## Lipidome changes in primary human hepatocytes cultured in fatty acid-enriched medium

Primary human hepatocytes from deceased donors were cultured either in medium enriched with free fatty acids or in standard medium, then analysed by untargeted LC-MS lipidomics. Feeding hepatocytes excess fatty acids is a common way to model the fat accumulation (steatosis) of fatty liver disease in culture, because the cells esterify the surplus into diacylglycerols and triacylglycerols for storage. Lipids are annotated only by class and total acyl carbons and double bonds.

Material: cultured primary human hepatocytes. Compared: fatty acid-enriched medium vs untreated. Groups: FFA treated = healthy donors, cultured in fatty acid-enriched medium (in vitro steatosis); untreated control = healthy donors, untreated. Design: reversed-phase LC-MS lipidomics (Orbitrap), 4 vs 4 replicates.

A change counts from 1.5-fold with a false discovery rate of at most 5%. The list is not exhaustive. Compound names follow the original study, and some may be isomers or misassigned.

Of 369 compounds compared, 56 were higher and 36 lower in “FFA treated” than in “untreated control”.

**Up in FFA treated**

| metabolite | fold change | q |
| --- | --- | --- |
| DG 36:2 | 8.4-fold | 0.0005 |
| DG 34:1 | 7-fold | 0.0008 |
| TG 60:2 | 6.9-fold | 0.0009 |
| TG 60:3 | 6.8-fold | 0.0008 |
| DG 38:2 | 6.5-fold | 0.0005 |
| DG 40:2 | 5.9-fold | 0.0008 |
| TG 58:3 | 5.7-fold | 0.0008 |
| TG 58:2 | 5.5-fold | 0.0008 |
| TG 62:2 | 5.5-fold | 0.003 |
| TG 62:3 | 5.4-fold | 0.0009 |
| TG 56:2 | 5.1-fold | 0.0008 |
| DG 36:1 | 5-fold | 0.0005 |
| FA 24:6 | 4.6-fold | 0.02 |
| DG 32:0 | 4.3-fold | 0.002 |
| DG 42:1 | 3.8-fold | 0.003 |
| FA 18:1 | 3.6-fold | 0.002 |
| TG 56:3 | 3.6-fold | 0.001 |
| FA 22:3 | 3.6-fold | 0.006 |
| DG 42:2 | 3.5-fold | 0.003 |
| TG 44:1 | 3.4-fold | 0.008 |
| TG 54:2 | 3.3-fold | 0.0009 |
| DG 34:0 | 3.2-fold | 0.0009 |
| TG 60:4 | 3.2-fold | 0.004 |
| DG 40:3 | 3.1-fold | 0.01 |
| FA 20:1 | 3.1-fold | 0.002 |
| FA 20:2 | 3-fold | 0.004 |
| TG 58:1 | 3-fold | 0.002 |
| DG 44:2 | 3-fold | 0.005 |
| TG 46:1 | 2.8-fold | 0.007 |
| TG 62:4 | 2.8-fold | 0.008 |
| FA 20:3 | 2.7-fold | 0.01 |
| TG 52:2 | 2.7-fold | 0.001 |
| DG 38:3 | 2.6-fold | 0.002 |
| TG 48:1 | 2.6-fold | 0.01 |
| DG 44:1 | 2.6-fold | 0.008 |
| DG 36:3 | 2.5-fold | 0.005 |
| TG 58:4 | 2.5-fold | 0.008 |
| MG 26:4 | 2.5-fold | 0.01 |
| TG 54:3 | 2.5-fold | 0.003 |
| DG 34:2 | 2.4-fold | 0.002 |
| TG 42:0 | 2.3-fold | 0.02 |
| FA 16:1 | 2.3-fold | 0.03 |
| PS 34:1 | 2.2-fold | 0.04 |
| DG 40:7 | 2.2-fold | 0.03 |
| DG 38:5 | 2.2-fold | 0.01 |
| TG 46:2 | 2.1-fold | 0.04 |
| TG 60:5 | 2.1-fold | 0.03 |
| PI 36:1 | 2.1-fold | 0.01 |
| PG 36:2 | 2.1-fold | 0.009 |
| FA 24:1 | 2.1-fold | 0.01 |
| TG 50:2 | 2.1-fold | 0.007 |
| TG 48:2 | 2-fold | 0.03 |
| TG 48:3 | 1.9-fold | 0.05 |
| TG 50:3 | 1.9-fold | 0.007 |
| DG 38:4 | 1.7-fold | 0.04 |
| TG 56:4 | 1.6-fold | 0.02 |

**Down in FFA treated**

| molecule | fold change | q |
| --- | --- | --- |
| PC 30:1 | 5.3-fold | 0.02 |
| TG 62:10 | 5-fold | 0.02 |
| PC 32:2 | 4.4-fold | 0.01 |
| PI 32:2 | 4.4-fold | 0.04 |
| PC 28:0 | 4.3-fold | 0.02 |
| PC 30:2 | 4.2-fold | 0.004 |
| PC 34:5 | 4.1-fold | 0.01 |
| PI 30:1 | 4-fold | 0.04 |
| PC 32:4 | 3.8-fold | 0.008 |
| PC 30:3 | 3.5-fold | 0.02 |
| PC 32:3 | 3.4-fold | 0.001 |
| PI 30:0 | 3.3-fold | 0.02 |
| TG 62:12 | 3.1-fold | 0.02 |
| PC 30:0 | 3-fold | 0.004 |
| PI 34:3 | 2.7-fold | 0.01 |
| LPC 16:1 | 2.6-fold | 0.01 |
| PE 32:2 | 2.6-fold | 0.02 |
| PE 42:6 | 2.4-fold | 0.006 |
| TG 60:9 | 2.3-fold | 0.003 |
| PS 36:0 | 2.2-fold | 0.004 |
| PE 40:4 | 2.2-fold | 0.005 |
| PI O-32:0 | 2.2-fold | 0.01 |
| TG 60:10 | 2.1-fold | 0.008 |
| PS 40:3 | 2.1-fold | 0.01 |
| PC 40:6 | 2-fold | 0.04 |
| PC 34:4 | 2-fold | 0.02 |
| PE 42:5 | 2-fold | 0.004 |
| PC 40:4 | 1.9-fold | 0.009 |
| PI O-34:1 | 1.8-fold | 0.04 |
| PE 34:4 | 1.8-fold | 0.04 |
| PE 40:3 | 1.8-fold | 0.01 |
| PS 40:2 | 1.8-fold | 0.03 |
| PS 42:4 | 1.7-fold | 0.03 |
| PC 40:5 | 1.7-fold | 0.01 |
| PC 42:6 | 1.6-fold | 0.03 |
| PC 42:8 | 1.6-fold | 0.02 |

Diacylglycerols and triacylglycerols with few double bonds, such as DG 36:2, DG 34:1, TG 60:2 and TG 58:3, rise most. Free FA 18:1 also rises, which fits storage of the supplied fatty acids as neutral lipid. Highly unsaturated triacylglycerols such as TG 62:10 and TG 62:12 fall, as do short-chain phosphatidylcholines and phosphatidylinositols such as PC 30:1, PC 32:2 and PI 32:2.